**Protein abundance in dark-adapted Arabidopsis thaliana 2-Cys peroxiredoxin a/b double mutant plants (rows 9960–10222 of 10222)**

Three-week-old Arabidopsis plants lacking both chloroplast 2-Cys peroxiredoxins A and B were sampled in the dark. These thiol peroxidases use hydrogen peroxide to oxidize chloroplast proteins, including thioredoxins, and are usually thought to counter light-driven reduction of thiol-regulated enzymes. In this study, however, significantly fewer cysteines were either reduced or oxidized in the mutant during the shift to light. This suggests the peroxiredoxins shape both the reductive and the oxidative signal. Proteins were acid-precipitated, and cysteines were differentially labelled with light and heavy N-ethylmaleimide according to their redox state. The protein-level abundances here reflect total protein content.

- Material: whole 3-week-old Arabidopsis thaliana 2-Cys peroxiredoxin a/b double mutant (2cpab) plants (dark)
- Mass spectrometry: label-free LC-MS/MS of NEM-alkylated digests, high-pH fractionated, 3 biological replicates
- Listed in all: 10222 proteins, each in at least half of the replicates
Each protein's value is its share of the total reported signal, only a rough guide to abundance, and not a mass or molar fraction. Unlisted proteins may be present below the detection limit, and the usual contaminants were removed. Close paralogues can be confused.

9960. At5g66230, Chalcone-flavonone isomerase family protein [F4JZ53]	0.6 ppm, seen in 2 of 3
9961. CLC-C, Chloride channel protein CLC-c [Q96282]	0.59 ppm, seen in 2 of 3
9962. At3g25120, At2g45250 [Q9LSG5]	0.59 ppm
9963. AT5G27240, DNAJ heat shock N-terminal domain-containing protein [F4K2V2]	0.59 ppm
9964. HSP70-5, Heat shock 70 kDa protein 5 [Q9S9N1]	0.59 ppm
9965. SEC23E, Protein transport protein SEC23 E [Q9LUG1]	0.59 ppm, seen in 2 of 3
9966. NVL, No vein-like protein [A0A1P8ARF3]	0.59 ppm, seen in 2 of 3
9967. POT2, Potassium transporter 2 [O22881]	0.59 ppm, seen in 2 of 3
9968. ARR12, Two-component response regulator ARR12 [P62598]	0.58 ppm, seen in 2 of 3
9969. At2g15020, At2g15020 [Q9ZUK9]	0.58 ppm, seen in 2 of 3
9970. ZCF125, Kinesin-like protein [B3H7L9]	0.58 ppm, seen in 2 of 3
9971. At1g72940, At1g72940/F3N23_14 [Q9SSN2]	0.58 ppm
9972. XIG, Myosin-like protein XIG [A0A1P8B2Y8]	0.58 ppm
9973. At2g18193, AAA-ATPase At2g18193 [Q8GW96]	0.58 ppm
9974. ALE2, Receptor-like serine/threonine-protein kinase ALE2 [Q8RWW0]	0.58 ppm, seen in 2 of 3
9975. F3C22_160, Protein YIP [Q9LXI9]	0.58 ppm, seen in 2 of 3
9976. At1g07450, Tropinone reductase homolog At1g07450 [Q8RX32]	0.58 ppm
9977. DGD1, Digalactosyldiacylglycerol synthase 1, chloroplastic [Q9S7D1]	0.57 ppm, seen in 2 of 3
9978. At5g03700, PAN domain-containing protein At5g03700 [Q9LZR8]	0.57 ppm, seen in 2 of 3
9979. PIRL8, Plant intracellular Ras-group-related LRR protein 8 [Q8RWE5]	0.57 ppm, seen in 2 of 3
9980. LECRK82, L-type lectin-domain containing receptor kinase VIII.2 [Q9LYX1]	0.57 ppm, seen in 2 of 3
9981. NRPB9A, DNA-directed RNA polymerases II, IV and V subunit 9A [Q6NLH0]	0.57 ppm, seen in 2 of 3
9982. F13M14.3, HSP20-like chaperones superfamily protein [Q9S732]	0.57 ppm, seen in 2 of 3
9983. SUVH9, Histone-lysine N-methyltransferase family member SUVH9 [Q9T0G7]	0.56 ppm, seen in 2 of 3
9984. At4g17550, Putative glycerol-3-phosphate transporter 4 [O23596]	0.56 ppm, seen in 2 of 3
9985. HCS1, Holocarboxylase synthase 1 [A0A1P8B1A4]	0.56 ppm
9986. At3g27770, Plant/protein [Q67YW5]	0.56 ppm
9987. At3g17380, TRAF-like family protein [F4J556]	0.56 ppm, seen in 2 of 3
9988. At1g18310, endo-1,3(4)-beta-glucanase [F4IAQ0]	0.56 ppm
9989. At1g06730, At1g06730/F4H5_22 [Q9ASV2]	0.56 ppm
9990. GRXC11, Glutaredoxin-C11 [Q9LYC6]	0.56 ppm, seen in 2 of 3
9991. At1g11200, Organic solute transporter ostalpha protein (DUF300) [F4I7E7]	0.56 ppm, seen in 2 of 3
9992. B, Serine/threonine-protein phosphatase 2A 55 kDa regulatory subunit B [F4I9M3]	0.55 ppm
9993. At2g34580, At2g34585 [Q8S8R9]	0.55 ppm, seen in 2 of 3
9994. TTL1, TPR repeat-containing thioredoxin TTL1 [Q9MAH1]	0.55 ppm
9995. MIO24.8, Basic helix-loop-helix (BHLH) DNA-binding superfamily protein [A0A178UFD1]	0.55 ppm
9996. At1g29730, Leucine-rich repeat transmembrane protein kinase [A0A1P8AUL0]	0.55 ppm, seen in 2 of 3
9997. DOF5.7, Dof zinc finger protein DOF5.7 [Q9LSL6]	0.55 ppm, seen in 2 of 3
9998. ntmc2T5.2, Calcium-dependent lipid-binding (CaLB domain) family protein [B6ETT7]	0.55 ppm, seen in 2 of 3
9999. ASE1, Amidophosphoribosyltransferase 1, chloroplastic [Q9SI61]	0.55 ppm, seen in 2 of 3
10000. ZML1, ZIM-like 1 [B3H4L8]	0.54 ppm, seen in 2 of 3
10001. LAX1, Auxin transporter-like protein 1 [Q9LFB2]	0.54 ppm
10002. At3g05545, RING finger family protein [Q84WW4]	0.54 ppm
10003. At3g20640, Basic helix-loop-helix (BHLH) DNA-binding superfamily protein [A0A1I9LLG5]	0.54 ppm, seen in 2 of 3
10004. EAP3, Protein ENDOPLASMIC RETICULUM-ARRESTED PEN3 [Q9S7R7]	0.54 ppm
10005. CSLA2, Glucomannan 4-beta-mannosyltransferase 2 [Q9FNI7]	0.54 ppm
10006. MPK12, Mitogen-activated protein kinase 12 [A0A178VX75]	0.54 ppm
10007. T16L24.180, 2-(3-amino-3-carboxypropyl)histidine synthase subunit 2 [Q9M1A5]	0.53 ppm, seen in 2 of 3
10008. At2g39130, Transmembrane amino acid transporter family protein [A0A1P8B0T4]	0.53 ppm
10009. At5g08500, Transmembrane CLPTM1 family protein [A0A1P8BG69]	0.53 ppm
10010. RIBF1, FAD synthetase 1, chloroplastic [Q9FMW8]	0.53 ppm
10011. SNI1, Negative regulator of systemic acquired resistance SNI1 [Q9SWA6]	0.53 ppm
10012. CP5, Polyketide cyclase/dehydrase and lipid transport superfamily protein [Q9XIR9]	0.53 ppm
10013. MBA10.15, Major facilitator superfamily protein [Q9LUF8]	0.52 ppm
10014. CXE11, Probable carboxylesterase 11 [Q9LK21]	0.52 ppm, seen in 2 of 3
10015. Beta-amylase, Beta-amylase 8 [A0A1P8BBC1]	0.52 ppm
10016. At3g28600, P-loop containing nucleoside triphosphate hydrolases superfamily protein [A0A1I9LN06]	0.52 ppm
10017. GRXC3, Glutaredoxin-C3 [Q9FVX1]	0.52 ppm, seen in 2 of 3
10018. NAS2, Nicotianamine synthase 2 [Q9FKT9]	0.51 ppm, seen in 2 of 3
10019. TOP6A, DNA topoisomerase 6 subunit A [Q9LZ03]	0.51 ppm, seen in 2 of 3
10020. At5g08010, Uncharacterized protein F13G24.210 [Q9SD83]	0.51 ppm
10021. AO, L-aspartate oxidase, chloroplastic [Q94AY1]	0.51 ppm, seen in 2 of 3
10022. OSCA1.2, Hyperosmolality-gated Ca2+ permeable channel 1.2 [Q5XEZ5]	0.5 ppm, seen in 2 of 3
10023. AT3G55160, Thyroid adenoma-associated-like protein [F4JFA0]	0.5 ppm
10024. CSA1, ADP-ribosyl cyclase/cyclic ADP-ribose hydrolase [A0A1P8BFL2]	0.49 ppm
10025. MTP1, Metal tolerance protein 1 [Q9ZT63]	0.49 ppm, seen in 2 of 3
10026. At3g43530, Uncharacterized protein At3g43530 [Q9M237]	0.49 ppm
10027. MRA19.19, Transducin/WD40 repeat-like superfamily protein [F4KEM4]	0.48 ppm, seen in 2 of 3
10028. KCS2, 3-ketoacyl-CoA synthase 2 [Q5XEP9]	0.48 ppm, seen in 2 of 3
10029. DAR6, DA1-related protein 6 [A0A1P8B9V9]	0.48 ppm, seen in 2 of 3
10030. NHX1, Sodium/hydrogen exchanger 1 [Q68KI4]	0.48 ppm
10031. CuAOgamma1, Amine oxidase [copper-containing] gamma 1 [Q8H1H9]	0.48 ppm, seen in 2 of 3
10032. DES1, Bifunctional cystathionine gamma-lyase/cysteine synthase [F4K5T2]	0.48 ppm, seen in 2 of 3
10033. RAD50, DNA repair protein RAD50 [Q9SL02]	0.48 ppm
10034. MYC3, Transcription factor MYC3 [Q9FIP9]	0.48 ppm
10035. At4g24880, Snurportin-1 [Q93ZD6]	0.48 ppm, seen in 2 of 3
10036. At2g42170, Actin family protein [A0A1P8AY15]	0.48 ppm
10037. At4g08455, BTB/POZ domain-containing protein [A0A178UV67]	0.47 ppm, seen in 2 of 3
10038. C7A10.260, Pyridoxal phosphate (PLP)-dependent transferases superfamily protein [O23176]	0.47 ppm
10039. UGT71D1, UDP-glycosyltransferase 71D1 [O82383]	0.47 ppm, seen in 2 of 3
10040. PP2A10, Protein PHLOEM PROTEIN 2-LIKE A10 [Q9SY57]	0.47 ppm, seen in 2 of 3
10041. ARI7, RBR-type E3 ubiquitin transferase [A0A1P8B029]	0.47 ppm
10042. At1g61670, Lung seven transmembrane receptor family protein [Q8GYD0]	0.47 ppm
10043. At4g07390, Mannose-P-dolichol utilization defect 1 protein homolog 2 [Q8VY63]	0.47 ppm, seen in 2 of 3
10044. ORTH1, E3 ubiquitin-protein ligase ORTHRUS 1 [Q9FKA7]	0.46 ppm
10045. At5g25280, AT5g25280/F18G18_20 [Q93WB2]	0.46 ppm, seen in 2 of 3
10046. UGT89B1, Flavonol 3-O-glucosyltransferase UGT89B1 [Q9C9B0]	0.46 ppm
10047. T15F16.8, Microfibrillar-associated protein-like protein [O22281]	0.45 ppm
10048. MOK9.21, DENN (AEX-3) domain-containing protein [A0A1P8BB75]	0.45 ppm
10049. UGT85A5, UDP-glycosyltransferase 85A5 [Q9LMF0]	0.45 ppm
10050. BPM4, BTB/POZ and MATH domain-containing protein 4 [Q9SRV1]	0.45 ppm
10051. AT3G25130, Acidic leucine-rich nuclear phosphoprotein 32 family B protein [Q9LSG4]	0.45 ppm, seen in 2 of 3
10052. SOP1, Zinc finger C-x8-C-x5-C-x3-H type family protein [A0A1P8AUF2]	0.45 ppm
10053. CNTE1, Acyl-CoA hydrolase 1 [Q5FYU1]	0.44 ppm, seen in 2 of 3
10054. NPF4.6, Protein NRT1/ PTR FAMILY 4.6 [Q8H157]	0.44 ppm
10055. FIGL1, ATPase family AAA domain-containing protein FIGL1 [F4JEX5]	0.44 ppm, seen in 2 of 3
10056. DTX18, Protein DETOXIFICATION 18 [Q9LUH3]	0.44 ppm, seen in 2 of 3
10057. PLDGAMMA3, Phospholipase D [A0A1P8B8B3]	0.44 ppm
10058. At2g48020, Sugar transporter ERD6-like 7 [P93051]	0.44 ppm, seen in 2 of 3
10059. At1g59790, Cullin family protein [A0A1P8AP96]	0.44 ppm
10060. F17J16_160, Protein kinase superfamily protein [Q9LYS5]	0.44 ppm, seen in 2 of 3
10061. ABCG19, ABC transporter G family member 19 [Q9M3D6]	0.44 ppm
10062. CBSCBSPB2, CBS domain-containing protein CBSCBSPB2 [Q9SJQ5]	0.44 ppm, seen in 2 of 3
10063. At4g01170, Uncharacterized protein AT4g01170 [Q9M151]	0.44 ppm, seen in 2 of 3
10064. PLM, Protein PHLOEM UNLOADING MODULATOR [Q9XIG2]	0.43 ppm
10065. At3g11385, Cysteine/Histidine-rich C1 domain family protein [Q3EB87]	0.43 ppm, seen in 2 of 3
10066. SZF1, Salt-inducible zinc finger 1 [A0A1I9LNJ4]	0.43 ppm
10067. NAC079, NAC domain-containing protein 79 [Q9FLR3]	0.43 ppm, seen in 2 of 3
10068. At3g20240, Probable mitochondrial adenine nucleotide transporter BTL1 [Q9LJX5]	0.43 ppm
10069. At5g49580, Chaperone DnaJ-domain superfamily protein [A0A1R7T373]	0.43 ppm
10070. At1g23950, UPF0725 protein At1g23950 [Q9LR97]	0.42 ppm
10071. SNX3, Phox (PX) domain-containing protein [F4HZJ6]	0.42 ppm, seen in 2 of 3
10072. COP1, E3 ubiquitin-protein ligase COP1 [P43254]	0.42 ppm
10073. DL3215C, AGC (cAMP-dependent, cGMP-dependent and protein kinase C) kinase family protein [A8MR48]	0.42 ppm
10074. UGT72E1, UDP-glycosyltransferase 72E1 [Q94A84]	0.42 ppm
10075. TAA1, L-tryptophan--pyruvate aminotransferase 1 [Q9S7N2]	0.42 ppm
10076. PERK10, Proline-rich receptor-like protein kinase PERK10 [Q9C660]	0.41 ppm
10077. ORP1D, OSBP(Oxysterol binding protein)-related protein 1D [F4HP28]	0.41 ppm
10078. GBPL1, Guanylate-binding family protein [F4I2I5]	0.41 ppm, seen in 2 of 3
10079. At5g18760, RING/U-box superfamily protein [A0A1R7T3G9]	0.41 ppm, seen in 2 of 3
10080. At1g60670, F8A5.19 protein [O22705]	0.4 ppm, seen in 2 of 3
10081. MDA7.6, Vesicle transport protein [Q9FKU4]	0.4 ppm, seen in 2 of 3
10082. TIR1, Protein TRANSPORT INHIBITOR RESPONSE 1 [Q570C0]	0.4 ppm, seen in 2 of 3
10083. SDH1-2, Succinate dehydrogenase [ubiquinone] flavoprotein subunit 2, mitochondrial [Q9ZPX5]	0.4 ppm, seen in 2 of 3
10084. At3g20040, Hexokinase-4 [Q56XE8]	0.4 ppm, seen in 2 of 3
10085. At1g17680, Tetratricopeptide repeat (TPR)-containing protein [Q8GUP0]	0.4 ppm
10086. MFH8.9, DnaJ heat shock amino-terminal domain protein [A0A1P8BDU8]	0.4 ppm, seen in 2 of 3
10087. EMB1006, Pentatricopeptide repeat-containing protein At5g50280, chloroplastic [Q9FGR7]	0.4 ppm
10088. DTX29, Protein DETOXIFICATION 29 [Q38956]	0.39 ppm, seen in 2 of 3
10089. VPS3, Vacuolar sorting protein 3 [F4I312]	0.39 ppm, seen in 2 of 3
10090. MAIL3, Serine/threonine-protein phosphatase 7 long form homolog [Q9LNG5]	0.39 ppm
10091. At3g26490, Phototropic-responsive NPH3 family protein [A0A1I9LS37]	0.39 ppm, seen in 2 of 3
10092. CPK33, Calcium-dependent protein kinase 33 [A0A1P8ANC2]	0.38 ppm
10093. TOC90, Avirulence induced gene (AIG1) family protein [F4K480]	0.38 ppm
10094. At5g48730, Pentatricopeptide repeat-containing protein At5g48730, chloroplastic [Q9FKC3]	0.38 ppm
10095. UGT79B3, UDP-glycosyltransferase 79B3 [Q9T081]	0.38 ppm, seen in 2 of 3
10096. MBK20.2, Transducin/WD40 repeat-like superfamily protein [A0A1P8BF86]	0.38 ppm, seen in 2 of 3
10097. CALS11, Callose synthase 11 [Q9S9U0]	0.38 ppm
10098. PARG2, poly(ADP-ribose) glycohydrolase [A0A1P8B1V5]	0.37 ppm, seen in 2 of 3
10099. YSL8, Probable metal-nicotianamine transporter YSL8 [Q6R3K4]	0.37 ppm
10100. At4g03010, Leucine-rich repeat family protein [Q9ZT98]	0.37 ppm, seen in 2 of 3
10101. CAT8, Cationic amino acid transporter 8, vacuolar [Q9SHH0]	0.37 ppm, seen in 2 of 3
10102. At1g19480, DNA glycosylase superfamily protein [Q0V7V4]	0.37 ppm, seen in 2 of 3
10103. DLDG1, Protein DAY-LENGTH-DEPENDENT DELAYED-GREENING 1, chloroplastic [Q8RXP7]	0.37 ppm
10104. MTPC4, Metal tolerance protein C4 [Q8H1G3]	0.36 ppm
10105. ARP3, Actin-related protein 3 [Q9SAF1]	0.36 ppm, seen in 2 of 3
10106. ALG12, Dol-P-Man:Man(7)GlcNAc(2)-PP-Dol alpha-1,6-mannosyltransferase [A8MR93]	0.36 ppm, seen in 2 of 3
10107. T4C21_260, At3g60850 [Q9LZX9]	0.35 ppm, seen in 2 of 3
10108. EMB2410, Embryo defective 2410 [A0A1P8AYW3]	0.35 ppm, seen in 2 of 3
10109. RFS2, Probable galactinol--sucrose galactosyltransferase 2 [Q94A08]	0.35 ppm
10110. MSH2, DNA mismatch repair protein MSH2 [O24617]	0.35 ppm, seen in 2 of 3
10111. TUBG2, Tubulin gamma-2 chain [P38558]	0.35 ppm, seen in 2 of 3
10112. JMJ13, Lysine-specific demethylase JMJ13 [F4KIX0]	0.34 ppm
10113. At1g18030, Probable protein phosphatase 2C 8 [Q9LMT1]	0.34 ppm, seen in 2 of 3
10114. At1g64890, Probable folate-biopterin transporter 7 [Q9XIQ7]	0.34 ppm, seen in 2 of 3
10115. PKS3, Protein PHYTOCHROME KINASE SUBSTRATE 3 [Q8GXS8]	0.34 ppm, seen in 2 of 3
10116. SAC1, Phosphatidylinositol-3-phosphatase SAC1 [Q7XZU3]	0.33 ppm
10117. At2g04650, ADP-glucose pyrophosphorylase family protein [F4IFA4]	0.33 ppm, seen in 2 of 3
10118. NPF1.2, Protein NRT1/ PTR FAMILY 1.2 [Q9M817]	0.33 ppm, seen in 2 of 3
10119. PP2A3, Serine/threonine-protein phosphatase PP2A-3 catalytic subunit [Q07100]	0.33 ppm
10120. At4g14096, F-box/LRR-repeat protein At4g14096 [Q94B46]	0.33 ppm
10121. KCS5, 3-ketoacyl-CoA synthase 5 [Q9C6L5]	0.33 ppm, seen in 2 of 3
10122. MPL12.11, MADS-box family protein [Q9FL29]	0.33 ppm
10123. CKL6, Casein kinase 1-like protein 6 [Q8LPJ1]	0.33 ppm, seen in 2 of 3
10124. CDS2, Phosphatidate cytidylyltransferase [F4JL60]	0.33 ppm
10125. PRMT16, Protein arginine N-methyltransferase 1.6 [Q944R7]	0.33 ppm
10126. BRIZ1, Zinc finger (Ubiquitin-hydrolase) domain-containing protein [A0A1P8AYK4]	0.32 ppm
10127. SSL6, Protein STRICTOSIDINE SYNTHASE-LIKE 6 [Q9SD05]	0.32 ppm
10128. CSLC6, Probable xyloglucan glycosyltransferase 6 [Q9SRT3]	0.32 ppm
10129. CALS5, Callose synthase 5 [Q3B724]	0.32 ppm
10130. GID1C, Gibberellin receptor GID1C [Q940G6]	0.31 ppm
10131. GRIK2, Serine/threonine-protein kinase GRIK2 [Q5HZ38]	0.31 ppm
10132. At1g23960, UPF0725 protein At1g23960 [Q8RXM6]	0.31 ppm
10133. NAT2, Nucleobase-ascorbate transporter 2 [Q94C70]	0.3 ppm, seen in 2 of 3
10134. PLDBETA1, phospholipase D [A0A1P8B0W4]	0.3 ppm, seen in 2 of 3
10135. PARP1, Poly [ADP-ribose] polymerase 1 [Q9ZP54]	0.3 ppm
10136. At5g60050, BTB/POZ domain-containing protein At5g60050 [Q9LVG9]	0.3 ppm, seen in 2 of 3
10137. TTM2, Phosphoribulokinase / Uridine kinase family [A0A1P8AVZ4]	0.3 ppm
10138. At4g01860, At4g01860 [Q8RXC4]	0.3 ppm, seen in 2 of 3
10139. At1g58060, DExH-box ATP-dependent RNA helicase DExH7, chloroplastic [F4I9Q5]	0.3 ppm
10140. LPCAT2, Lysophospholipid acyltransferase 2 [Q9CAN8]	0.3 ppm, seen in 2 of 3
10141. ASY2, DNA-binding HORMA family protein [A0A1P8B8J9]	0.29 ppm, seen in 2 of 3
10142. MFB16.9, SEC12-like protein [Q9FGP3]	0.28 ppm, seen in 2 of 3
10143. KAPP, protein-serine/threonine phosphatase [F4K124]	0.28 ppm
10144. CYCT1:2, Cyclin family protein [A0A1P8B7P7]	0.28 ppm, seen in 2 of 3
10145. MORC2, Protein MICRORCHIDIA 2 [Q5FV35]	0.28 ppm
10146. HDG2, Homeodomain GLABROUS 2 [A0A1P8AUV2]	0.28 ppm
10147. NPY1, Phototropic-responsive NPH3 family protein NPY1 [Q8H1D3]	0.28 ppm
10148. At5g20190, Tetratricopeptide repeat (TPR)-like superfamily protein [F4K464]	0.27 ppm
10149. At1g60630, Inactive leucine-rich repeat receptor-like serine/threonine-protein kinase At1g60630 [Q84MA9]	0.27 ppm, seen in 2 of 3
10150. At2g29900, Presenilin-like protein At2g29900 [Q9SIK7]	0.27 ppm, seen in 2 of 3
10151. At1g50730, UPF0505 protein C16orf62 homolog [A0A1P8ATR6]	0.27 ppm
10152. BETA-OHASE 2, Beta-carotene 3-hydroxylase 2, chloroplastic [Q9LTG0]	0.27 ppm, seen in 2 of 3
10153. SUVH1, Histone-lysine N-methyltransferase, H3 lysine-9 specific SUVH1 [Q9FF80]	0.27 ppm, seen in 2 of 3
10154. WAVE5, SCAR family protein [A0A1P8B4R2]	0.27 ppm, seen in 2 of 3
10155. MXH1.2, Eukaryotic translation initiation factor 4C [Q9FKI2]	0.27 ppm, seen in 2 of 3
10156. PPC6-6, Probable protein phosphatase 2C 1 [Q9LR65]	0.27 ppm
10157. At2g38570, PRC domain-containing protein [A0A1P8AZQ0]	0.27 ppm
10158. At5g02080, Phosphopantothenate-cysteine ligase-like protein [A0A1P8BFH2]	0.27 ppm
10159. CYP86C1, Cytochrome P450, family 86, subfamily C, polypeptide 1 [Q9FYL0]	0.27 ppm, seen in 2 of 3
10160. At1g09440, Protein kinase superfamily protein [F4I0Z0]	0.26 ppm, seen in 2 of 3
10161. FMOGS-OX4, Flavin-containing monooxygenase FMO GS-OX4 [Q93Y23]	0.26 ppm
10162. FAB1A, 1-phosphatidylinositol-3-phosphate 5-kinase [A0A1P8B5L8]	0.26 ppm
10163. At1g01770, Propionyl-CoA carboxylase [Q8GZ85]	0.26 ppm
10164. FIE, Polycomb group protein FERTILIZATION-INDEPENDENT ENDOSPERM [Q9LT47]	0.25 ppm
10165. MQD22.16, MraZ [F4KIY2]	0.25 ppm
10166. CCMFC, Cytochrome c biogenesis CcmF C-terminal-like mitochondrial protein [P93286]	0.25 ppm, seen in 2 of 3
10167. CLC-B, Chloride channel protein CLC-b [P92942]	0.25 ppm
10168. PME2, Pectinesterase 2 [Q42534]	0.24 ppm, seen in 2 of 3
10169. At3g01930, Major facilitator superfamily protein [A0A1I9LQZ4]	0.24 ppm, seen in 2 of 3
10170. BEST, Bestrophin-like protein [A0A1I9LTI0]	0.24 ppm, seen in 2 of 3
10171. KIN14N, Kinesin-like protein KIN-14N [P46875]	0.24 ppm
10172. At1g12150, WEB family protein At1g12150 [Q9FWW5]	0.23 ppm, seen in 2 of 3
10173. At1g09680, Putative pentatricopeptide repeat-containing protein At1g09680 [O04491]	0.23 ppm, seen in 2 of 3
10174. AT1G54380, Spliceosome protein-like protein [Q9C5M7]	0.22 ppm, seen in 2 of 3
10175. SUMM2, LRR and NB-ARC domains-containing disease resistance protein [A0A1P8AUE3]	0.22 ppm
10176. LCB2a, Long chain base biosynthesis protein 2a [Q9LSZ9]	0.22 ppm, seen in 2 of 3
10177. AERO1, Endoplasmic reticulum oxidoreductin-1 [Q9C7S7]	0.22 ppm, seen in 2 of 3
10178. At5g61560, U-box domain-containing protein kinase family protein [A0A1P8BBM2]	0.22 ppm
10179. At1g31830, Probable polyamine transporter At1g31830 [Q9C6S5]	0.21 ppm, seen in 2 of 3
10180. RK2, Receptor kinase 2 [A0A1P8AVI8]	0.21 ppm, seen in 2 of 3
10181. BCHB, Binding protein [A0A1P8AUL9]	0.21 ppm, seen in 2 of 3
10182. At3g26910, AT3G26910 protein [B9DFW5]	0.21 ppm, seen in 2 of 3
10183. RCK, DNA helicase ROCK-N-ROLLERS [A0A1I9LN50]	0.21 ppm, seen in 2 of 3
10184. LST8-1, Target of rapamycin complex subunit LST8-1 [Q9LV27]	0.2 ppm
10185. RL2, Protein RADIALIS-like 2 [Q9SIJ5]	0.2 ppm, seen in 2 of 3
10186. At3g05940, At3g05940 [Q9SFF8]	0.2 ppm, seen in 2 of 3
10187. PRHA, Pathogenesis related homeodomain protein A [F4JPG3]	0.2 ppm, seen in 2 of 3
10188. CSY5, Citrate synthase [A0A1I9LSJ6]	0.2 ppm
10189. MEE13, Myosin heavy chain-like protein [A0A1P8B0T6]	0.19 ppm, seen in 2 of 3
10190. MNF13.60, Protein kinase superfamily protein [A0A1P8BEB1]	0.18 ppm, seen in 2 of 3
10191. At1g31540, ADP-ribosyl cyclase/cyclic ADP-ribose hydrolase [F4I9F1]	0.18 ppm, seen in 2 of 3
10192. CYP71A25, Cytochrome P450 71A25 [Q9STK8]	0.18 ppm, seen in 2 of 3
10193. ATRX, Protein CHROMATIN REMODELING 20 [F4HW51]	0.18 ppm, seen in 2 of 3
10194. MEE22, Maternal effect embryo arrest 22 [F4IIV5]	0.17 ppm, seen in 2 of 3
10195. MSI17.60, ADP-ribosyl cyclase/cyclic ADP-ribose hydrolase [A0A1P8BAG7]	0.17 ppm
10196. MLP34, MLP-like protein 34 [Q9SSK7]	0.17 ppm, seen in 2 of 3
10197. PBL7, Probable serine/threonine-protein kinase PBL7 [Q0WRY5]	0.16 ppm, seen in 2 of 3
10198. MJE7.6, At5g48430 [Q9LV70]	0.15 ppm, seen in 2 of 3
10199. GFT1, GDP-fucose transporter 1 [Q84L08]	0.14 ppm, seen in 2 of 3
10200. MJP23.7, DNA mismatch repair protein MutS, type 2 [F4JYU0]	0.14 ppm, seen in 2 of 3
10201. At3g10180, P-loop containing nucleoside triphosphate hydrolases superfamily protein [A0A1I9LLG4]	0.13 ppm
10202. ML4, Protein MEI2-like 4 [Q9LYN7]	0.13 ppm
10203. KTN80.2, Katanin p80 WD40 repeat-containing subunit B1 homolog KTN80.2 [F4HTH8]	0.12 ppm
10204. HSP70-8, Heat shock 70 kDa protein 8 [Q9SKY8]	0.11 ppm
10205. BBX27, B-box zinc finger family protein [A0A1P8ASJ7]	0.099 ppm, seen in 2 of 3
10206. ABCC7, ABC-type xenobiotic transporter [A0A1I9LLY2]	0.093 ppm, seen in 2 of 3
10207. MYC2, Transcription factor MYC2 [Q39204]	0.083 ppm, seen in 2 of 3
10208. KTN80.3, Katanin p80 WD40 repeat-containing subunit B1 homolog KTN80.3 [F4KB17]	0.083 ppm
10209. RAF10, PAS domain-containing protein tyrosine kinase family protein [A0A1P8BE22]	0.082 ppm, seen in 2 of 3
10210. CLC-F, Chloride channel protein CLC-f [Q8RXR2]	0.08 ppm, seen in 2 of 3
10211. ALA10, Phospholipid-transporting ATPase 10 [Q9LI83]	0.075 ppm, seen in 2 of 3
10212. VERDANDI, B3 domain-containing protein At5g18000 [A0A1P8BA45]	0.067 ppm
10213. PTM, DDT domain-containing protein PTM [F4JYC8]	0.067 ppm
10214. At5g37710, Alpha/beta-Hydrolases superfamily protein [A0A1P8BGH6]	0.061 ppm
10215. SHM6, Serine hydroxymethyltransferase 6 [Q9LM59]	0.059 ppm
10216. At2g35736, Uncharacterized protein At2g35736 [Q8S8K5]	0.059 ppm
10217. ARFB1C, ADP-ribosylation factor B1C [A0A1I9LQI0]	0.056 ppm, seen in 2 of 3
10218. CNGC4, Cyclic nucleotide-gated cation channel 4 [F4K0A1]	0.044 ppm, seen in 2 of 3
10219. SPL14, Squamosa promoter-binding-like protein 14 [Q8RY95]	0.044 ppm, seen in 2 of 3
10220. SKIP16, SKP1/ASK-interacting protein 16 [A0A1P8ANB4]	0.03 ppm, seen in 2 of 3
10221. RAP2-9, Ethylene-responsive transcription factor RAP2-9 [Q8W3M3]	0.021 ppm, seen in 2 of 3
10222. At4g17210, Putative WEB family protein At4g17210 [O23564]	0.02 ppm